## T22I11.11 (Secondary thiamine-phosphate synthase enzyme), Arabidopsis thaliana

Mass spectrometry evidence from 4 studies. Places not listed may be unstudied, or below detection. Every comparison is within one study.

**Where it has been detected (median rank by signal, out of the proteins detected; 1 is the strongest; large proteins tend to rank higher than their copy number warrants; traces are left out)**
- seed [#700 of 7800 (1 study)]
- seedling [#2800 of 5300 (2 studies, 2600 to 3100)]

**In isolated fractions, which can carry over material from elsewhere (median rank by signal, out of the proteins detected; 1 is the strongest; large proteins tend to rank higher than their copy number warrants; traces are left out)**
- seed, polysomes [#720 of 5300 (1 study)]
- seed, monosomes [#1100 of 6300 (1 study)]

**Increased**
- imbibed (48 h) vs after-ripened seeds, monosomal fraction [seeds of Arabidopsis thaliana accession Cvi-0]: 2.2× (n=3)
- Cvi-0 vs Col-0, imbibed seeds, monosomal fraction [seeds of Arabidopsis thaliana accession Cvi-0 vs seeds of Arabidopsis thaliana accession Col-0]: 5.4× (n=3)
- Cvi-0 vs Col-0, imbibed seeds, polysomal fraction [seeds of Arabidopsis thaliana accession Cvi-0 vs seeds of Arabidopsis thaliana accession Col-0]: 3.9× (n=3)

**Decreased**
- imbibed (48 h) vs freshly harvested seeds, polysomal fraction [seeds of Arabidopsis thaliana accession Col-0]: 4.9× (n=3)